**L2HGDH (L-2-hydroxyglutarate dehydrogenase), Equus caballus**

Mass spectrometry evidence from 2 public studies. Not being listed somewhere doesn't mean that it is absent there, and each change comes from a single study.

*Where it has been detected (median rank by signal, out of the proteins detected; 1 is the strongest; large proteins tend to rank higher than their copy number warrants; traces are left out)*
• right ventricle — rank 820 of 4600 (1 study)
• left ventricle — rank 1000 of 3600 (2 studies, 790 to 1200)
• left atrium — rank 1200 of 3800 (2 studies, 940 to 1400)
• right atrium — rank 1300 of 3900 (2 studies, 1000 to 1500)